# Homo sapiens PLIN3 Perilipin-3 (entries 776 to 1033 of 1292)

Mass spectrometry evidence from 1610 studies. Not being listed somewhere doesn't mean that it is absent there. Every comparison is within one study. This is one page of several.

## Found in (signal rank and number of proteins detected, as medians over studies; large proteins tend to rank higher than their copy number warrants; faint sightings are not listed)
  gingival crevicular fluid — rank 590 of 880 (1 study)
  KM12L4a cells — rank 1500 of 5600 (1 study)
  left ventricle — rank 1400 of 5000 (5 studies, 700 to 1600)
  amniotic fluid cells — rank 840 of 1800 (3 studies, 640 to 950)
  Huh7 xenograft tumor (Homo sapiens with Mus musculus) — rank 1300 of 4400 (1 study)
  epithelium overlying fibroblastic foci — rank 1000 of 2500 (1 study)
  neurons — rank 1500 of 5800 (1 study)
  MDA-MB-435 cells — rank 920 of 2000 (1 study)
  OMM2.3 cells — rank 1200 of 3300 (1 study)
  brain — rank 1400 of 4700 (5 studies, 910 to 1900)
  kidney cortex — rank 1400 of 4600 (2 studies, 1300 to 1500)
  iPSC-derived cardioids — rank 1400 of 4600 (1 study)
  liver — rank 1400 of 4700 (20 studies, middle half 1100 to 1900)
  SK-N-BE(2) cells (Homo sapiens with Human alphaherpesvirus 3) — rank 1600 of 5600 (1 study)
  entorhinal cortex — rank 1400 of 4800 (1 study)
  proximal colon — rank 830 of 1600 (1 study)
  HEK293 cells — rank 1600 of 5700 (50 studies, middle half 1200 to 2100)
  anterior lens capsule — rank 1600 of 5500 (1 study)
  medulla oblongata — rank 1100 of 2900 (1 study)
  heart — rank 1300 of 3500 (4 studies, 510 to 2300)
  HBLAK cells — rank 1000 of 2400 (1 study)
  D283 Med cells — rank 2100 of 9600 (1 study)
  brainstem — rank 1400 of 4000 (1 study)
  VM-Cub-1 cells — rank 1100 of 2400 (1 study)
  VCaP cells — rank 1700 of 6300 (2 studies, 1200 to 2200)
  PEO1 cells — rank 1700 of 6300 (1 study)
  induced neurons — rank 1700 of 5900 (5 studies, 280 to 4000)
  pancreatic β-like cell spheroids — rank 1100 of 2400 (1 study)
  N/TERT-1 keratinocytes — rank 1800 of 6900 (1 study)
  decidua — rank 960 of 1900 (1 study)
  C-33 A cells — rank 820 of 1400 (1 study)
  ventricular zone — rank 1100 of 2600 (1 study)
  prefrontal cortex — rank 1600 of 5100 (2 studies, 890 to 2400)
  KM12C cells — rank 1900 of 6800 (1 study)
  colorectal adenoma — rank 1700 of 5200 (2 studies, 1500 to 1800)
  NUGC cells — rank 1100 of 2200 (1 study)
  OV231 cells — rank 2000 of 7200 (1 study)
  CA1 region of hippocampus — rank 1700 of 5300 (1 study)
  urine — rank 1100 of 2300 (1 study)
  cerebral cortex — rank 1800 of 5500 (4 studies, 480 to 3200)
  JJN-3 cells — rank 2200 of 8400 (1 study)
  visceral adipose tissue — rank 1200 of 2300 (3 studies, 580 to 1300)
  OMM2.5 cells — rank 1400 of 3400 (1 study)
  perirhinal cortex — rank 1800 of 4900 (1 study)
  chorionic villi — rank 980 of 1500 (1 study)
  RT-112 cells — rank 1300 of 2600 (2 studies, 1100 to 1500)
  mature scar — rank 950 of 1400 (1 study)
  frontal cortex — rank 1600 of 3900 (4 studies, 1200 to 2500)
  SCC-25 cells — rank 1500 of 3300 (1 study)
  cerebellar cortex — rank 1000 of 1500 (1 study)
  TT cells — rank 2300 of 8100 (1 study)
  NBL-S cells — rank 1600 of 3900 (1 study)
  HEK293 Flp-In cells — rank 2400 of 8400 (1 study)
  CD8+ CAR-T cells — rank 2100 of 6400 (1 study)
  iPSC-derived neurons — rank 2200 of 6800 (4 studies, 880 to 3100)
  cultured adipocytes — rank 2100 of 6000 (1 study)
  olfactory bulb — rank 1500 of 3000 (2 studies, 840 to 2100)
  hepatocytes — rank 1600 of 3500 (7 studies, 1500 to 2600)
  KCNR cells — rank 2500 of 8700 (1 study)
  blood — rank 1300 of 2200 (2 studies, 490 to 2100)
  mammary epithelial and breast cancer cell lines — rank 1800 of 4300 (1 study)
  iPSC-derived dopaminergic neurons — rank 2600 of 8800 (1 study)
  cerebellum — rank 1600 of 3500 (4 studies, 1400 to 2700)
  T-REx-293 cells — rank 2300 of 7100 (2 studies, 1800 to 2800)
  dorsolateral prefrontal cortex — rank 1500 of 2800 (1 study)
  MOLT-16 cells — rank 1600 of 3400 (1 study)
  A673 cells — rank 2200 of 5900 (2 studies, 1700 to 2700)
  SeAx cells — rank 1700 of 3500 (1 study)
  parietal cortex — rank 1800 of 3700 (1 study)
  ALL-SIL cells — rank 1700 of 3300 (1 study)
  CD8+ T cell clones — rank 1600 of 2800 (1 study)
  hippocampal graft (Homo sapiens with Mus musculus) — rank 2600 of 7600 (1 study)
  HD-MB03 cells — rank 1900 of 4300 (2 studies, 520 to 3400)
  dental plaque (microbial community with Homo sapiens) — rank 1500 of 2500 (1 study)
  KM12 cells — rank 2200 of 5500 (2 studies, 1600 to 2800)
  occipital cortex — rank 1900 of 3800 (1 study)
  HepaRG cells — rank 1500 of 2400 (1 study)
  NCI-H660 cells — rank 2900 of 9500 (1 study)
  primary hepatocytes — rank 2200 of 5400 (2 studies, 1900 to 2600)
  transplanted colon organoids — rank 2100 of 4700 (1 study)
  SK-N-BE(2)-C cells — rank 2200 of 4700 (1 study)
  vertebra — rank 2400 of 5700 (1 study)
  olfactory mucosa — rank 1900 of 3300 (1 study)
  T cells — rank 1900 of 3300 (6 studies, 1100 to 2600)
  LUHMES cells — rank 2200 of 4700 (2 studies, 2100 to 2400)
  hepatocyte spheroids — rank 1900 of 3200 (3 studies, 1400 to 1900)
  temporal cortex — rank 2300 of 4800 (2 studies, 2100 to 2600)
  intracellular in epithelial cells (Pseudomonas aeruginosa with Homo sapiens) — rank 2200 of 4200 (1 study)
  Mast97 cells — rank 3200 of 8700 (1 study)
  pelvis bone marrow — rank 2600 of 5500 (1 study)
  skull — rank 2500 of 5100 (1 study)
  temporal artery — rank 2400 of 4200 (1 study)
  kidney tubules — rank 2700 of 5000 (1 study)
  Flp-In T-REx 293 cells — rank 3500 of 8300 (1 study)
  skull bone marrow — rank 2600 of 4300 (1 study)
  interventricular septum — rank 2900 of 5400 (1 study)
  occipital artery — rank 2600 of 4200 (1 study)
  MAST109 cells — rank 3700 of 8700 (1 study)
  temporal lobe — rank 2500 of 3800 (1 study)
  CD4+ CAR-T cells — rank 2900 of 5100 (1 study)
  pelvis — rank 3100 of 5400 (1 study)
  BE(2)-C cells — rank 3800 of 7400 (1 study)

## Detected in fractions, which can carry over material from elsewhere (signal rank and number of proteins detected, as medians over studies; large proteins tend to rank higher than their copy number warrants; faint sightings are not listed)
  SUM159PT cells, lipid droplets — rank 1 of 620 (1 study)
  THP-1 macrophages, lipid droplets — rank 4 of 1600 (1 study)
  fibroblasts, cytosol — rank 88 of 6100 (1 study)
  IMR-90 cells, soluble fraction — rank 110 of 7100 (1 study)
  fibroblasts, cytosol (Homo sapiens with Murine respirovirus) — rank 110 of 5900 (1 study)
  RPE1 cells, DNA-protein cross-links — rank 86 of 2200 (1 study)
  foreskin fibroblasts, cytoplasm — rank 140 of 5900 (1 study)
  myoblasts, membranes — rank 110 of 3000 (1 study)
  MDA-MB-231 cells, membranes — rank 140 of 4300 (1 study)
  MRC-5 cells, membranes — rank 94 of 1800 (2 studies, 74 to 120)
  frontal cortex, sarkosyl-insoluble fraction — rank 60 of 720 (1 study)
  H2228 cells, culture medium — rank 85 of 1300 (1 study)
  HCA2 fibroblasts, cytosol — rank 41 of 300 (1 study)
  myotubes, culture medium — rank 120 of 2500 (1 study)
  HCT116 cells, membranes — rank 140 of 3100 (2 studies, 130 to 140)
  HCT116 cells, cytoplasm — rank 140 of 3000 (2 studies, 120 to 150)
  MDA-MB-231 cells, cytosol — rank 180 of 4200 (1 study)
  seminal plasma, extracellular vesicles — rank 140 of 2200 (1 study)
  rhabdomyosarcoma cells, membranes — rank 220 of 4500 (1 study)
  N/TERT keratinocytes, cell surface — rank 190 of 2800 (1 study)
  engineered vascular tissue, soluble extract — rank 350 of 8100 (1 study)
  BJ fibroblasts, protein aggregates — rank 160 of 1500 (1 study)
  brain microvascular endothelial cells, culture medium — rank 170 of 1700 (1 study)
  salivary pellicle, 3-min pellicle — rank 91 of 440 (1 study)
  trophectoderm stem cells, extracellular vesicles — rank 230 of 2300 (1 study)
  MIA PaCa-2 cells, membranes — rank 230 of 2300 (1 study)
  hippocampus, extracellular vesicles — rank 140 of 870 (1 study)
  MDA-MB-231 cells, mitochondria — rank 230 of 2100 (1 study)
  K562 cells, NP-40-soluble fraction — rank 380 of 5400 (1 study)
  neutrophils, cytosol — rank 160 of 980 (2 studies, 110 to 210)
  salivary pellicle, pellicle — rank 120 of 450 (1 study)
  IMR-90 cells, lysosomes — rank 200 of 1300 (1 study)
  stomach, ultrafiltrate below 10 kDa — rank 230 of 1700 (1 study)
  Ewing sarcoma xenograft tumors, plasma membrane (Homo sapiens with Mus musculus) — rank 240 of 1800 (1 study)
  appendix, lysosome-enriched fraction — rank 270 of 2100 (1 study)
  dental pulp stem cells, culture medium — rank 280 of 2300 (1 study)
  adipocytes, mitochondria — rank 270 of 2000 (1 study)
  BEAS-2B cells, cytoplasm — rank 370 of 3800 (1 study)
  HS-5 cells, culture medium — rank 260 of 1900 (1 study)
  hippocampus, RIPA buffer extract — rank 390 of 4200 (1 study)
  NCI-H358 cells in decellularized lung scaffold, extracellular matrix extract (Homo sapiens with Rattus norvegicus) — rank 340 of 3000 (1 study)
  SiHa cells, cytoplasm — rank 290 of 2200 (1 study)
  spinal cord, synaptoneurosomes — rank 470 of 5500 (1 study)
  cancer-associated myofibroblasts, culture medium — rank 200 of 1000 (1 study)
  HCT116 cells, culture medium — rank 310 of 2400 (2 studies, 240 to 380)
  PANC-1 cells, culture medium — rank 260 of 1600 (3 studies, 93 to 300)
  adipocytes, culture medium — rank 260 of 1600 (1 study)
  T47D cells, mitochondria — rank 300 of 2100 (1 study)
  endothelial cell-pericyte junctions, cell-cell junctions — rank 170 of 630 (1 study)
  fibroblasts, mitochondria-enriched membranes — rank 370 of 3100 (1 study)
  stem cells from human exfoliated deciduous teeth, culture medium — rank 310 of 2100 (1 study)
  prefrontal cortex, extracellular vesicles — rank 200 of 820 (1 study)
  MDA-MB-231 cells, nucleus — rank 480 of 4600 (1 study)
  pancreatic stellate cells, culture medium — rank 340 of 2100 (1 study)
  WI-26 fibroblasts, culture medium — rank 330 of 2000 (1 study)
  MDA-MB-231 cells, extracellular vesicles — rank 300 of 1600 (2 studies, 290 to 320)
  Caco-2 cells, culture medium — rank 350 of 2200 (1 study)
  HCT116 cells, nucleus — rank 490 of 4100 (2 studies, 420 to 550)
  fibroblasts, organelles (Homo sapiens with Murine respirovirus) — rank 630 of 6700 (1 study)
  aorta, whole extract — rank 340 of 2000 (1 study)
  trophectoderm stem cells, nanovesicles — rank 350 of 2100 (1 study)
  Huh7 cells, cytoplasm — rank 580 of 5700 (1 study)
  nasal epithelial cells, mucus — rank 490 of 4000 (1 study)
  U937 cells, culture medium — rank 360 of 2100 (1 study)
  bone marrow mesenchymal stromal cells, culture medium — rank 350 of 1900 (1 study)
  iPSC-derived astrocytes, extracellular vesicles — rank 480 of 3600 (1 study)
  MIA PaCa-2 cells, soluble fraction — rank 350 of 2000 (1 study)
  fibroblasts, mitochondria — rank 390 of 2300 (1 study)
  MDA-MB-231 cells, sheddome supernatant — rank 370 of 2100 (1 study)
  retina, RIPA buffer extract — rank 550 of 4600 (1 study)
  MDS-L cells, nucleus — rank 400 of 2400 (1 study)
  blood, depleted of abundant proteins — rank 270 of 1100 (1 study)
  3D bone model, culture medium — rank 400 of 2300 (1 study)
  HNSCC cell lines, culture medium — rank 460 of 3000 (1 study)
  MIA PaCa-2 cells, culture medium — rank 430 of 2500 (3 studies, 270 to 580)
  wound fluid, peptide fraction (<30 kDa filtrate) — rank 250 of 840 (1 study)
  bone marrow mesenchymal stem cells, culture medium — rank 250 of 870 (1 study)
  HepG2 cells, culture medium — rank 290 of 1100 (1 study)
  LS1034 cells, culture medium — rank 660 of 5700 (1 study)
  iPSC-derived astrocytes, extracellular vesicles (Homo sapiens with JC polyomavirus) — rank 540 of 3600 (1 study)
  HBEC34-KT cells, culture medium — rank 640 of 5000 (1 study)
  mesenchymal stem cells, culture medium — rank 280 of 950 (1 study)
  fibroblasts, organelles — rank 750 of 6700 (1 study)
  glioblastoma cells, culture medium — rank 450 of 2400 (1 study)
  LN-308 cells, culture medium — rank 300 of 1100 (1 study)
  cancer-associated fibroblasts, culture medium — rank 620 of 4100 (1 study)
  MIHA cells, extracellular vesicles — rank 410 of 1800 (1 study)
  bronchial epithelial cells, mucus — rank 610 of 4000 (1 study)
  MCF-12F cells, mitochondria — rank 460 of 2100 (1 study)
  hippocampus, lysis buffer extract — rank 660 of 4300 (1 study)
  SUIT-2 cells, culture medium — rank 440 of 1900 (1 study)
  THP-1 cells, culture medium — rank 450 of 2000 (1 study)
  iPSC-derived astrocytes, culture medium — rank 580 of 3100 (1 study)
  MDA-MB-231 cells, culture medium — rank 540 of 2700 (3 studies, 190 to 730)
  PC-3 cells, membranes — rank 710 of 4600 (1 study)
  skin, cellular extract — rank 410 of 1500 (1 study)
  retina, lysis buffer extract — rank 710 of 4400 (1 study)
  HEK293F cells, cytoplasm — rank 810 of 5700 (1 study)
  Jurkat cells, extracellular vesicles — rank 740 of 4600 (1 study)
  white matter, extracellular vesicles — rank 660 of 3500 (1 study)
  pancreatic cancer cell lines, culture medium — rank 750 of 4100 (1 study)
  pancreatic cancer cell lines, cell surface — rank 690 of 3600 (1 study)
  U2OS cells, mitochondria — rank 560 of 2100 (1 study)
  Caco-2 cells, membranes — rank 630 of 2600 (1 study)
  iPSC-derived motor neurons, synaptosomes — rank 710 of 3300 (1 study)
  colorectal cancer cell lines, culture medium — rank 800 of 4100 (1 study)
  MCF10A cells, extracellular vesicles — rank 570 of 2100 (1 study)
  HCT116 cells, extracellular vesicles — rank 540 of 1800 (1 study)
  HEK293F cells, cytosol — rank 690 of 2900 (1 study)
  PNT2 cells, membranes — rank 710 of 3000 (1 study)
  umbilical vein endothelial cells, mitochondria (Homo sapiens with Acinetobacter baumannii) — rank 660 of 2600 (1 study)
  virions (Human betaherpesvirus 5 with Homo sapiens) — rank 690 of 2800 (1 study)
  fibroblasts, nucleus (Homo sapiens with Murine respirovirus) — rank 1100 of 6600 (1 study)
  A549 cells, late endosomes (Homo sapiens with Influenza A virus) — rank 1100 of 7200 (1 study)
  fibroblasts, nucleus — rank 1100 of 6600 (1 study)
  kidney organoids, cellular fraction — rank 860 of 4100 (1 study)
  induced pluripotent stem cells, mitochondria-enriched membranes — rank 780 of 3300 (1 study)
  lung cancer cell lines, culture medium — rank 880 of 4100 (1 study)
  HCT116 cells, mitochondria — rank 720 of 2700 (1 study)
  naive pluripotent stem cells, chromatin — rank 1000 of 5600 (1 study)
  HUVEC, culture medium — rank 800 of 3100 (1 study)
  NLF cells, plasma membrane — rank 990 of 4300 (1 study)
  U2OS cells, mitochondrial membranes — rank 910 of 3600 (1 study)
  brain white matter, myelin — rank 1000 of 4600 (1 study)
  U2OS cells, mitochondria-enriched membranes — rank 970 of 3900 (1 study)
  BLaER1 cells, chromatin — rank 1200 of 4800 (1 study)
  glioblastoma cells, mitochondria-associated membranes — rank 1500 of 7500 (1 study)
  A549 cells, early endosomes (Homo sapiens with Influenza A virus) — rank 1700 of 7400 (1 study)
  cerebral cortex, synaptoneurosomes — rank 1500 of 5400 (1 study)
  HEK293T cells, microsomes — rank 1800 of 6400 (1 study)
  angular gyrus, sarkosyl-insoluble fraction — rank 2000 of 7500 (1 study)

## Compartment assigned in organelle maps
  cytosol — U2OS cells, NCI-H2009 cells, NCI-H727 cells, Flp-In 293 cells, HFFF2 cells, HEK293 cells, SGBS adipocytes, SGBS preadipocytes, THP-1 cells, CFBE41o- cells, A549 cells
  cytoplasm — MRC-5 cells, fibroblasts, HCT116 cells

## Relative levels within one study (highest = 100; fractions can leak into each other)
  kidney cancer cell lines 100, haematopoietic and lymphoid cancer cell lines 71, breast cancer cell lines 56, urinary tract cancer cells 52, down to ovary cancer cell lines 30
  MDA-MB-157 cells 100, HCC1419 cells 82, BT-20 cells 67, HCC38 cells 63, down to CAL-51 cells 38
  neural progenitor cells 100, induced pluripotent stem cells 31, cortical neurons 3
  hepatic stellate cells 100, Kupffer cells 75, liver sinusoidal endothelial cells 42, hepatocytes 7
  foreskin fibroblasts 100, embryoid bodies 24, induced pluripotent stem cells 18
  foreskin fibroblasts 100, embryoid bodies 40, embryonic stem cells 35
  foreskin fibroblasts 100, embryoid bodies 43, embryonic stem cells 36
  A-498 cells 100, Caki-2 cells 98, ACHN cells 59, ECRF24 cells 54, down to Caki-1 cells 41
  UT-7 cells 100, MV4-11 cells 58, Mono-Mac-6 cells 53, MOLM-13 cells 48, down to KG-1 cells 16
  G-361 cells 100, RPMI-7951 cells 81, A375 cells 63, SK-MEL-1 cells 61, down to SK-MEL-3 cells 42
  COG-LL-355h cells 100, MHH-CALL-4 cells 93, MOLT-13 cells 84, ALL-PO cells 82, down to CCRF-HSB-2 cells 19
  SU.86.86 cells 100, KYSE-270 cells 70, COR-L24 cells 62, TT cells 28
  AsPC-1 cells 100, PL45 cells 60, MIA PaCa-2 cells 55, Hs 766T cells 39
  foreskin fibroblasts 100, 2102Ep cells 32, embryonic stem cells 21
  Caco-2 cells membranes 100, PNT2 cells membranes 79, SK-BR-3 cells membranes 28
  HFE cells 100, MKN cells 77, NUGC cells 16
  iPSC-derived endothelial cells 100, HUVEC 92, induced pluripotent stem cells 21
  fractions of trophectoderm stem cells: whole 100, extracellular vesicles 48, nanovesicles 27
  SK-N-AS cells 100, CAL-33 cells 67, Jurkat cells 35, HEK293T cells 27
  HCT116 cells 100, RPE1 cells 86, U2OS cells 78, HEK293T cells 24
  SNU-387 cells 100, HLE cells 61, Hep3B cells 56, HLF cells 47, down to HuH-1 cells 12
  NCI-H1975 cells 100, NCI-H2030 cells 73, LPS141 cells 63, SK-MEL-147 cells 50, down to Jurkat cells 10
  AsPC-1 cells 100, Panc 10.05 cells 83, MIA PaCa-2 cells 58, SW1990 cells 57, down to HPAC cells 46